# GLN4 Glutamine synthetase root isozyme 3 in Zea mays [P38561]

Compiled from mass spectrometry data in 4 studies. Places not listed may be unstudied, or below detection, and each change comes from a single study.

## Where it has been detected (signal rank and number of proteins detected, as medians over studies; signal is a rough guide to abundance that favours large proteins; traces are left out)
root  #160 of 980 (2 studies, 150 to 180)
leaf  #190 of 1200 (1 study)
callus  #260 of 1400 (1 study)

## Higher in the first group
callus induced from immature embryo (one month) vs immature embryo — callus induced in culture from immature zygotic embryos of maize Tuxpeño VS-535 vs immature zygotic embryos of maize Tuxpeño VS-535 — quantified only in Callus from immature (n=3)
callus induced from mature embryo (one month) vs mature embryo — callus induced in culture from mature zygotic embryos of maize Tuxpeño VS-535 vs mature zygotic embryos of maize Tuxpeño VS-535 — quantified only in Callus from mature (n=3)